# NP_001231864 (transaldolase) in Sus scrofa

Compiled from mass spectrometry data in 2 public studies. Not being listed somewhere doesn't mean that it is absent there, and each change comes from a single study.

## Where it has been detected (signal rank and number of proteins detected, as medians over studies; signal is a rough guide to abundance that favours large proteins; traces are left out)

adenohypophysis; no. 310 of 2600 (1 study)
liver; no. 290 of 1500 (1 study)

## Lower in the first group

liver of two-year-old female pigs; MIDY (mutant INS gene induced diabetes) vs wild type: 1.7-fold (n=4)